**Uck1 (Uridine-cytidine kinase), Rattus norvegicus**

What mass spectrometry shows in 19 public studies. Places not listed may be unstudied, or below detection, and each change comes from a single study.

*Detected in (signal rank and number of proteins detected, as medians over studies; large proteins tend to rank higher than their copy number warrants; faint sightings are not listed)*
INS-1E cells  #1100 of 6300 (2 studies, 630 to 1500)
kidney  #3100 of 7300 (3 studies, 3000 to 3600)
frontal cortex  #2600 of 4800 (1 study)
medial prefrontal cortex  #2500 of 4500 (1 study)
kidney tubules  #3100 of 5900 (1 study)
trigeminal ganglion  #2800 of 4800 (1 study)
testis  #3100 of 5600 (1 study)
cultured neuronal cells  #3400 of 6300 (1 study)
cerebellum molecular layer  #3100 of 5100 (1 study)
primitive heart tube  #3600 of 7100 (1 study)
cerebellar white matter  #3400 of 4900 (1 study)
glomerulus  #3800 of 6200 (1 study)
spinal cord  #4000 of 6900 (2 studies, 3400 to 4600)
hippocampus  #4500 of 8500 (2 studies, 4100 to 5000)
heart  #4200 of 6700 (1 study)
bone marrow mesenchymal stromal cells  #4400 of 7300 (1 study)
neurointermediate lobe of pituitary  #4300 of 6800 (1 study)
heart primordium  #4500 of 7200 (1 study)

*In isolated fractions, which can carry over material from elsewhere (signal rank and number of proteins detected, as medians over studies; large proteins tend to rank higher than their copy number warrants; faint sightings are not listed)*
INS-1E cells, cytoplasm  #300 of 6800 (1 study)

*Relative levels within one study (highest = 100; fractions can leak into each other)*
fractions of INS-1E cells: cytoplasm 100, whole 29, membranes 2, nucleus 2

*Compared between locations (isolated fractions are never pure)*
Rattus norvegicus INS-1E cells; cytoplasm vs total lysate: 2.2x higher (n=3)
Rattus norvegicus INS-1E cells; membrane fraction vs total lysate: 16x lower (n=3)
Rattus norvegicus INS-1E cells; nucleus vs total lysate: 20x lower (n=3)